PC 50:5

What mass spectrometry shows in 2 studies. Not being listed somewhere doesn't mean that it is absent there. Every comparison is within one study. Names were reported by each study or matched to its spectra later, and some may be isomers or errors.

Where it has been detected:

  eye (Mus musculus) | 1 study
  retina (Mus musculus) | 1 study
  blood plasma (Mus musculus) | 1 study

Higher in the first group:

  Fads2 knockout vs wild type, in eye of 8-10 week old male C57BL/6J mice: 1.7-fold (n=3)